CELE_Y37D8A.19 – Secreted protein in Caenorhabditis elegans

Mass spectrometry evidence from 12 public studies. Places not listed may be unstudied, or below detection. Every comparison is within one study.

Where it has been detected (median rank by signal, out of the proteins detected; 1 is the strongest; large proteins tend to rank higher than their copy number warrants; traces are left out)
adult worm — no. 140 of 1900 (1 study)
whole body — no. 820 of 5100 (4 studies, 170 to 1800)
whole organism — no. 770 of 4000 (2 studies, 220 to 1300)
whole worm — no. 730 of 1400 (1 study)
whole animal — no. 1900 of 4300 (3 studies, 1300 to 2200)

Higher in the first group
single whole adult Caenorhabditis elegans worms; adult day 10 vs adult day 1: 30x (n=10)
single whole adult Caenorhabditis elegans worms; adult day 5 vs adult day 1: 9.3x (n=11)
single whole adult Caenorhabditis elegans worms; adult day 10 vs adult day 5: 3.2x (n=10)
insoluble protein aggregates from Caenorhabditis elegans; day 6 vs day 0, wild type: quantified only in wt D6 (n=3)
whole adult C. elegans worms; day 15 vs day 1 of adulthood, wild type: 5x (n=4)
whole adult Caenorhabditis elegans worms fed E. coli HT115; adult day 12 vs adult day 2, both control RNAi: 3.5x (n=5)

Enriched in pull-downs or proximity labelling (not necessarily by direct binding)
streptavidin pull-downs from Caenorhabditis elegans worms; UFD-3 TurboID pull-down vs no TurboID control: 7.2x (n=3)